**Ikzf3, Zinc finger protein Aiolos in Mus musculus**

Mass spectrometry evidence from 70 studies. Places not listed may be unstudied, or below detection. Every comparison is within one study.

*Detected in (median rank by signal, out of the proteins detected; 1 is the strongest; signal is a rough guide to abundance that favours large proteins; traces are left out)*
spleen B cells: #410 of 5900 (2 studies, 330 to 500)
B cells: #520 of 6000 (3 studies, 450 to 1300)
urine: #330 of 2000 (1 study)
marginal zone B cells: #540 of 4900 (1 study)
splenic marginal zone B cells: #540 of 4900 (1 study)
bone marrow pro/pre-B cells: #670 of 4200 (1 study)
activated B cells: #1400 of 7800 (2 studies, 1300 to 1400)
peritoneal exudate cells: #1200 of 4700 (1 study)
naive CD4+ T cells: #1100 of 3800 (3 studies, 860 to 2300)
spleen: #1700 of 7800 (8 studies, middle half 1100 to 2300)
natural killer cells: #1400 of 4600 (2 studies, 710 to 2100)
naive CD8+ T cells: #1400 of 4700 (2 studies, 1300 to 1600)
CD4+ T cells: #2000 of 7100 (7 studies, 1100 to 2800)
CD8+ T cells: #2000 of 6600 (12 studies, middle half 1300 to 3100)
activated splenocytes: #1800 of 5000 (1 study)
activated CD4+ T cells: #1700 of 4600 (2 studies, 1500 to 2000)
T cells: #1900 of 5100 (4 studies, 940 to 3200)
lymph node T cells: #2400 of 7000 (1 study)
splenic CD4+ T cells: #1200 of 1700 (1 study)
thymus: #2600 of 7900 (2 studies, 1400 to 3900)
microglia: #2800 of 8300 (2 studies, 800 to 4800)
peritoneal mast cells: #2100 of 4700 (1 study)
Th2 cells: #2900 of 7200 (2 studies, 2100 to 3700)
lineage-negative bone marrow cells: #2300 of 4000 (1 study)
induced regulatory T cells: #2200 of 3800 (1 study)
Th17 cells: #3100 of 6000 (1 study)
γδT17 cells: #3200 of 6100 (1 study)
cytotoxic T cells: #3400 of 6400 (4 studies, 2900 to 3800)
T-cell blasts: #2700 of 4100 (1 study)
IMG microglial cells: #4100 of 7300 (1 study)
lung: #4200 of 7900 (3 studies, 1400 to 5500)
forearm bone: #4000 of 6400 (1 study)
blood myeloid cells: #3900 of 6000 (1 study)
splenic red pulp macrophages: #4100 of 6400 (1 study)

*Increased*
CD8 T cells sorted from lymph nodes of P14 TCR-transgenic mice after in vitro peptide stimulation; PD184352 (2 uM) vs no inhibitor, both GP33-stimulated for 24 h: 1.6× (n=3)
decellularized extracellular matrix of colon from mice; DSS colitis day 10 vs healthy: 2.8× (n=5)
decellularized extracellular matrix of colon from mice; DSS colitis day 80 vs healthy: 2.7× (n=5)
spleen of C57BL/6J mice; 4 weeks vs 1 week of age: 2.9× (n=10)

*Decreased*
primary B cells from mouse lymph nodes, activated in culture; LPS + IL-4 stimulation vs naive: 3× (n=3)
primary B cells from mouse lymph nodes; activated vs naive: 3× (n=3)
CD19+ B cells sorted from lymph nodes of adult C57BL/6 mice; LPS and IL-4 (24 h) vs naive: 2.3× (n=3)
B cells purified from lymph nodes of adult C57BL/6 mice; anti-CD40 + IL-4 (40 h) vs naive: 2.6× (n=3)
B cells purified from lymph nodes of adult C57BL/6 mice; anti-IgM (40 h) vs naive: 4× (n=3)
B cells purified from lymph nodes of adult C57BL/6 mice; anti-IgM + anti-CD40 (40 h) vs naive: 6× (n=3)
B cells purified from lymph nodes of adult C57BL/6 mice; anti-IgM + anti-CD40 + IL-4 (40 h) vs naive: 6.5× (n=3)
B cells purified from lymph nodes of adult C57BL/6 mice; anti-IgM + IL-4 (40 h) vs naive: 5× (n=3)
tibial bone marrow of adult male C57BL/6JCrl mice; bispecific anti-sclerostin/DKK1 antibody vs vehicle, in chronic kidney disease mice: 1.5× (n=5)
primary CD4+ T cells from mice transduced with an empty vector; CD3/CD28 activation for 24 h vs non-stimulated, empty vector: 2× (n=4)
primary CD4+ T cells from mice transduced with an empty vector; CD3/CD28 activation for 48 h vs non-stimulated, empty vector: 2.9× (n=4)
CD8+ T cells from wild-type mice; CD3/CD28 stimulation for 48 h vs not stimulated, Foxk1 knockout: 1.6× (n=4)
in vitro-expanded IL-17-producing γδ T cells from mouse lymph nodes; IL-1β and IL-23 (psoriatic) vs IL-7 alone (homeostatic): 1.7× (n=12)

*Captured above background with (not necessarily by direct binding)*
BCR-ABL1 transformed mouse pre-B leukemia cells expressing Ikzf1 and Ikzf3 (non-targeting control CRISPR), anti-beta-catenin pull-downs vs BCR-ABL1 transformed mouse pre-B leukemia cells expressing Ikzf1 and Ikzf3 (non-targeting control CRISPR), anti-IgG control pull-downs; anti-beta-catenin pull-down vs IgG control pull-down, in wild-type cells: quantified only in WT beta-catenin IP (n=3)
immunoprecipitates from BCR-ABL1-transformed mouse pre-B leukemia cells with inducible beta-catenin stabilization; anti-beta-catenin pull-down vs control IgG: quantified only in beta-catenin IP (n=3)

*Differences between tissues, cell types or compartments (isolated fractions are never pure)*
Mus musculus; sorted mast cells vs total peritoneal exudate cells: 2.6× lower (n=6)